## Caenorhabditis elegans RH (Rhesus) antigen Related (rhr-1)

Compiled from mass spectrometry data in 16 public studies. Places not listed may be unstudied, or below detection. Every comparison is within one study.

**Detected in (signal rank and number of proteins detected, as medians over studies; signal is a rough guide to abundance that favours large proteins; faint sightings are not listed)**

- whole body [no. 1300 of 5100 (4 studies, 840 to 1800)]
- whole animal [no. 1300 of 5500 (2 studies, 1200 to 1500)]
- intestine [no. 900 of 2100 (1 study)]
- whole organism [no. 1900 of 4500 (5 studies, 1100 to 2900)]
- young adult [no. 2600 of 5400 (1 study)]

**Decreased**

- single whole adult Caenorhabditis elegans worms; adult day 10 vs adult day 1: quantified only in Day 1 (n=10)
- single whole adult Caenorhabditis elegans worms; adult day 5 vs adult day 1: quantified only in Day 1 (n=11)
- whole L1 larvae of Caenorhabditis elegans (wild type N2); UV-B (60 mJ/cm2, 6 h) vs mock treatment: 1.8× (n=5)
- whole L1 larvae of Caenorhabditis elegans lin-52(n771) mutants; UV-B (60 mJ/cm2, 6 h) vs mock treatment: 2.8× (n=5)
- insoluble fraction of lysate from non-synchronized hsp-17 deletion Caenorhabditis elegans heated at 37 °C; added Sip1 vs no added chaperone: quantified only in lysate alone (n=4)

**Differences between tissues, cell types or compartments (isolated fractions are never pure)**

- Caenorhabditis elegans; gonad vs intestine, single-worm tissue: 25× lower (n=6)
- Caenorhabditis elegans; gonad vs intestine, tissue pooled from five worms: 42× lower (n=4)
- Caenorhabditis elegans; gonad vs intestine: quantified only in intestine (n=3)